LOC_Os12g13460, Os12g0236900 protein, Oryza sativa

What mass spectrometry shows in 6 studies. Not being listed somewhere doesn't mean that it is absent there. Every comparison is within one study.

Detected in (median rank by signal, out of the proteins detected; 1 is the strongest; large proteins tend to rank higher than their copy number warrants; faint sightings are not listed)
* leaf: rank 1100 of 4500 (4 studies, 450 to 2000)
* shoot: rank 1500 of 4300 (1 study)
* shoot (Oryza sativa with Rhizoctonia solani): rank 1600 of 4300 (1 study)
* seedling: rank 1600 of 4200 (1 study)